Title: infB Translation initiation factor IF-2 in Bacillus subtilis

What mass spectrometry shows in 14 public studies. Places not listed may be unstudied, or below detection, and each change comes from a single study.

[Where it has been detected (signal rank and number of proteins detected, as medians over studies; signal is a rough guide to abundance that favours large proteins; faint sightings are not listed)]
* cultured cells: #98 of 1700 (8 studies, middle half 85 to 160)
* pellicle biofilm: #130 of 2500 (1 study)
* spores: #130 of 1500 (2 studies, 43 to 220)
* spores and germinating cells: #260 of 1500 (1 study)

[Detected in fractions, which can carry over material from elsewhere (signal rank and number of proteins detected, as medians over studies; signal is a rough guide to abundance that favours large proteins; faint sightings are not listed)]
* cultured cells, cytosol: #140 of 930 (2 studies, 130 to 150)
* cultured cells, soluble fraction: #420 of 1700 (1 study)

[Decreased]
* Bacillus subtilis PY79 cells with clean deletion of rsbRA-rsbS and all other stressosome components | 3% ethanol (60 min) vs untreated, in stressosome deletion strain | 1.5× (n=3)
* Bacillus subtilis PY79 cells with stop codons in rsbRA and rsbS and deletion of other stressosome components | 3% ethanol (60 min) vs untreated, in rsbRA/rsbS stop-codon strain | 1.6× (n=3)